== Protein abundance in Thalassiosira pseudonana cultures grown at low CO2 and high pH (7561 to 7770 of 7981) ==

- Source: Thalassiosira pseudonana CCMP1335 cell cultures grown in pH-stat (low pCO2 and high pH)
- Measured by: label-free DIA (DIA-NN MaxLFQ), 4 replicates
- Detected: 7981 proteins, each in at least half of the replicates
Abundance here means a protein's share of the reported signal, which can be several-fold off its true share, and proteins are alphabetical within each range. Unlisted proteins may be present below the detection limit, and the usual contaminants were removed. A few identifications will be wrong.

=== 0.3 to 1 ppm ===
gene	protein_name
CHT1_1	Chitinase
CinW1	CingulinW1
KAR1	3-oxoacyl-reductase
KAS2	beta-ketoacyl-[acyl-carrier-protein] synthase I
THAPSDRAFT_10143	Uncharacterized protein
THAPSDRAFT_10178	RecQ-mediated genome instability protein 1
THAPSDRAFT_10191	Cyclic nucleotide-binding domain-containing protein
THAPSDRAFT_10192	Uncharacterized protein
THAPSDRAFT_10381	Uncharacterized protein
THAPSDRAFT_10613	HSF-type DNA-binding domain-containing protein
THAPSDRAFT_10740	Methyltransferase domain-containing protein
THAPSDRAFT_11078	TRIP4/RQT4 C2HC5-type zinc finger domain-containing protein
THAPSDRAFT_11081	Uncharacterized protein
THAPSDRAFT_11089	Folate receptor-like domain-containing protein
THAPSDRAFT_1118	G-protein coupled receptors family 1 profile domain-containing protein
THAPSDRAFT_11218	Uncharacterized protein
THAPSDRAFT_11474	Pentacotripeptide-repeat region of PRORP domain-containing protein
THAPSDRAFT_11559	Microtubule-associated protein Jupiter
THAPSDRAFT_1172	Sulfotransferase domain-containing protein
THAPSDRAFT_11749	Uncharacterized protein
THAPSDRAFT_11897	Uncharacterized protein
THAPSDRAFT_12047	Uncharacterized protein
THAPSDRAFT_1241	Uncharacterized protein
THAPSDRAFT_1316	Uncharacterized protein
THAPSDRAFT_1382	Uncharacterized protein
THAPSDRAFT_1470	Uncharacterized protein
THAPSDRAFT_14727	Biotin carboxylase
THAPSDRAFT_15417	AAA+ ATPase domain-containing protein
THAPSDRAFT_17396	Cyclin-like domain-containing protein
THAPSDRAFT_1740	PDZ domain-containing protein
THAPSDRAFT_1768	CRAL-TRIO domain-containing protein
THAPSDRAFT_17966	UDP-N-acetylglucosamine transferase subunit ALG14
THAPSDRAFT_1884	Uncharacterized protein
THAPSDRAFT_1931	Uncharacterized protein
THAPSDRAFT_1938	RRM domain-containing protein
THAPSDRAFT_2006	Uncharacterized protein
THAPSDRAFT_20665	Peptidase S9 prolyl oligopeptidase catalytic domain-containing protein
THAPSDRAFT_20690	AB hydrolase-1 domain-containing protein
THAPSDRAFT_20715	Sulfhydryl oxidase
THAPSDRAFT_20891	Cytochrome b561 domain-containing protein
THAPSDRAFT_20927	EamA domain-containing protein
THAPSDRAFT_21159	Uncharacterized protein
THAPSDRAFT_21277	Ion transport domain-containing protein
THAPSDRAFT_21279	START domain-containing protein
THAPSDRAFT_21299	Uncharacterized protein
THAPSDRAFT_21415	Uncharacterized protein
THAPSDRAFT_21457	RNase NYN domain-containing protein
THAPSDRAFT_21515	Chitin-binding type-1 domain-containing protein
THAPSDRAFT_21623	Uncharacterized protein
THAPSDRAFT_21661	PPIase cyclophilin-type domain-containing protein
THAPSDRAFT_21887	Uncharacterized protein
THAPSDRAFT_21922	Uncharacterized protein
THAPSDRAFT_21997	Anaphase-promoting complex subunit 5 domain-containing protein
THAPSDRAFT_22002	LNR domain-containing protein
THAPSDRAFT_22046	Uncharacterized protein
THAPSDRAFT_22291	UVR domain-containing protein
THAPSDRAFT_22304	Uncharacterized protein
THAPSDRAFT_22530	Uncharacterized protein
THAPSDRAFT_22692	RING-type domain-containing protein
THAPSDRAFT_22859	Uncharacterized protein
THAPSDRAFT_23212	SET domain-containing protein
THAPSDRAFT_2322	TraB domain-containing protein
THAPSDRAFT_23242	Rhodanese domain-containing protein
THAPSDRAFT_23688	Uncharacterized protein
THAPSDRAFT_23692	EH domain-containing protein
THAPSDRAFT_23775	Uncharacterized protein
THAPSDRAFT_23796	Uncharacterized protein
THAPSDRAFT_23828	Uncharacterized protein
THAPSDRAFT_23872	Glycolipid transfer protein domain-containing protein
THAPSDRAFT_23982	SET domain-containing protein
THAPSDRAFT_24002	Uncharacterized protein
THAPSDRAFT_24017	Fibronectin type-III domain-containing protein
THAPSDRAFT_24044	Uncharacterized protein
THAPSDRAFT_24100	HORMA domain-containing protein
THAPSDRAFT_24199	Uncharacterized protein
THAPSDRAFT_24304	Uncharacterized protein
THAPSDRAFT_24327	Sulfotransferase domain-containing protein
THAPSDRAFT_24465	Uncharacterized protein
THAPSDRAFT_24495	HIT-type domain-containing protein
THAPSDRAFT_24507	PAS domain-containing protein
THAPSDRAFT_24537	Sulfotransferase domain-containing protein
THAPSDRAFT_2462	Uncharacterized protein
THAPSDRAFT_24626	RING-type domain-containing protein
THAPSDRAFT_24693	Galactokinase N-terminal domain-containing protein
THAPSDRAFT_24867	TFIIB-type domain-containing protein
THAPSDRAFT_24873	Uncharacterized protein
THAPSDRAFT_24900	Uncharacterized protein
THAPSDRAFT_24990	Uncharacterized protein
THAPSDRAFT_25005	Membrane-associated protein
THAPSDRAFT_25231	N-acetyltransferase domain-containing protein
THAPSDRAFT_2535	Uncharacterized protein
THAPSDRAFT_25540	DSC E3 ubiquitin ligase complex subunit 3 C-terminal domain-containing protein
THAPSDRAFT_25573	Chitin-binding type-2 domain-containing protein
THAPSDRAFT_25591	Carbohydrate-binding module family 96 domain-containing protein
THAPSDRAFT_25600	Uncharacterized protein
THAPSDRAFT_25802	Uncharacterized protein
THAPSDRAFT_260754	3',5'-cyclic amp phosphodiesterase
THAPSDRAFT_261324	Molybdenum cofactor sulfurase protein
THAPSDRAFT_261392	Nitrogen permease regulator 2
THAPSDRAFT_262127	L glycerol 3-phosphate acyltransferase-like protein
THAPSDRAFT_262250	Inosine/uridine-preferring nucleoside hydrolase domain-containing protein
THAPSDRAFT_262480	Major facilitator superfamily (MFS) profile domain-containing protein
THAPSDRAFT_262645	GH18 domain-containing protein
THAPSDRAFT_262924	PPM-type phosphatase domain-containing protein
THAPSDRAFT_262976	3',5'-cyclic amp phosphodiesterase
THAPSDRAFT_263509	Mlh1-like protein
THAPSDRAFT_263745	PDEase domain-containing protein
THAPSDRAFT_264269	Orc1-like AAA ATPase domain-containing protein
THAPSDRAFT_264366	Helicase-associated domain-containing protein
THAPSDRAFT_264792	DNA 3'-5' helicase
THAPSDRAFT_264846	Papain cysteine protease
THAPSDRAFT_268601	C3H1-type domain-containing protein
THAPSDRAFT_268872	Set-domain-containing protein
THAPSDRAFT_269826	Cyclin, cyclin d, cell cycle control
THAPSDRAFT_270007	Peptidase C14 caspase domain-containing protein
THAPSDRAFT_30928	Fe2OG dioxygenase domain-containing protein
THAPSDRAFT_30960	Mitochondrial import inner membrane translocase subunit TIM50
THAPSDRAFT_3123	Uncharacterized protein
THAPSDRAFT_31622	Polysaccharide biosynthesis protein C-terminal domain-containing protein
THAPSDRAFT_32430	Protein ENHANCED DISEASE RESISTANCE 2 C-terminal domain-containing protein
THAPSDRAFT_32766	Adenylate kinase isoenzyme 6 homolog
THAPSDRAFT_32774	Alkyl transferase
THAPSDRAFT_33203	Aromatic amino acid beta-eliminating lyase/threonine aldolase domain-containing protein
THAPSDRAFT_33288	Uncharacterized protein
THAPSDRAFT_3408	RING-type domain-containing protein
THAPSDRAFT_34158	GlcG protein
THAPSDRAFT_3426	DNL-type domain-containing protein
THAPSDRAFT_3428	Uncharacterized protein
THAPSDRAFT_34629	DNA excision repair protein ERCC-1
THAPSDRAFT_34684	Trypsin-like serine protease
THAPSDRAFT_34701	Ubiquitin-like protein ATG12
THAPSDRAFT_35182	[histone H3]-lysine(4) N-trimethyltransferase
THAPSDRAFT_3539	Uncharacterized protein
THAPSDRAFT_3629	Ubiquitin carboxyl-terminal hydrolase
THAPSDRAFT_36679	Isoprenylcysteine carboxylmethyltransferase family protein
THAPSDRAFT_37493	Formyltetrahydrofolate deformylase
THAPSDRAFT_3933	t-SNARE coiled-coil homology domain-containing protein
THAPSDRAFT_40966	RNA polymerase sigma-70 region 2 domain-containing protein
THAPSDRAFT_4277	GPI inositol-deacylase
THAPSDRAFT_4290	Uncharacterized protein
THAPSDRAFT_4294	Uncharacterized protein
THAPSDRAFT_4326	Uncharacterized protein
THAPSDRAFT_4404	RING-type domain-containing protein
THAPSDRAFT_4411	Uncharacterized protein
THAPSDRAFT_4415	HMG box domain-containing protein
THAPSDRAFT_4567	Uncharacterized protein
THAPSDRAFT_4922	subtilisin
THAPSDRAFT_5167	Uncharacterized protein
THAPSDRAFT_5371	4-hydroxyphenylpyruvate dioxygenase
THAPSDRAFT_5519	Uncharacterized protein
THAPSDRAFT_5563	Sec-independent protein translocase protein TatB
THAPSDRAFT_5662	Spc7 kinetochore protein domain-containing protein
THAPSDRAFT_5690	DUF218 domain-containing protein
THAPSDRAFT_5694	Uncharacterized protein
THAPSDRAFT_5695	Peptidase S54 rhomboid domain-containing protein
THAPSDRAFT_5866	Uncharacterized protein
THAPSDRAFT_6186	Uncharacterized protein
THAPSDRAFT_6233	Uncharacterized protein
THAPSDRAFT_6234	SMODS and SLOG-associating 2TM effector domain-containing protein
THAPSDRAFT_6539	Uncharacterized protein
THAPSDRAFT_7349	Uncharacterized protein
THAPSDRAFT_7353	Uncharacterized protein
THAPSDRAFT_7611	CCHC-type domain-containing protein
THAPSDRAFT_7672	Uncharacterized protein
THAPSDRAFT_771	Uncharacterized protein
THAPSDRAFT_7800	Protein kinase domain-containing protein
THAPSDRAFT_7806	Uncharacterized protein
THAPSDRAFT_7921	Septum formation inhibitor MinC C-terminal domain-containing protein
THAPSDRAFT_8157	Phytanoyl-CoA dioxygenase
THAPSDRAFT_8253	Fungal lipase-type domain-containing protein
THAPSDRAFT_8428	Atg6 BARA domain-containing protein
THAPSDRAFT_8586	Glycosyltransferase 61 catalytic domain-containing protein
THAPSDRAFT_8732	Fanconi-associated nuclease
THAPSDRAFT_8776	Uncharacterized protein
THAPSDRAFT_8795	TTI1 C-terminal TPR domain-containing protein
THAPSDRAFT_8956	Methyltransferase FkbM domain-containing protein
THAPSDRAFT_8980	Uncharacterized protein
THAPSDRAFT_9024	Uncharacterized protein
THAPSDRAFT_9085	Uncharacterized protein
THAPSDRAFT_9122	Apicomplexan-conserved protein
THAPSDRAFT_9275	Uncharacterized protein
THAPSDRAFT_9292	Phytanoyl-CoA dioxygenase
THAPSDRAFT_9364	Uncharacterized protein
THAPSDRAFT_9434	Peptidase S1 domain-containing protein
THAPSDRAFT_9549	PDZ domain-containing protein
THAPSDRAFT_9555	SCP domain-containing protein
THAPSDRAFT_9571	HSF-type DNA-binding domain-containing protein
THAPSDRAFT_9806	Uncharacterized protein
THAPSDRAFT_9860	Uncharacterized protein
THAPSDRAFT_9878	Uncharacterized protein
THAPSDRAFT_9903	BZIP domain-containing protein
THAPS_19479	Phytanoyl-CoA dioxygenase
THAPS_23441	PNPLA domain-containing protein
THAPS_23500	Photolyase/cryptochrome alpha/beta domain-containing protein
THAPS_23549	MgtC/SapB/SrpB/YhiD N-terminal domain-containing protein
THAPS_23562	Uncharacterized protein
THAPS_23624	SCP domain-containing protein
THAPS_25381	PH domain-containing protein
THAPS_25417	C2H2-type domain-containing protein
THAPS_263240	ATP-dependent helicase
THAPS_269261	Kinesin light chain
THAPS_35230	Uncharacterized protein
THAPS_6661	Uncharacterized protein
THAPS_6843	Uncharacterized protein
THAPS_7056	Calcineurin-like phosphoesterase domain-containing protein
THAPS_7081	Uncharacterized protein
THAPS_7102	RXYLT1 C-terminal domain-containing protein
THAPS_7119	Peptidase A1 domain-containing protein
THAPS_7251	Sulfotransferase domain-containing protein
THAPS_7293	Uncharacterized protein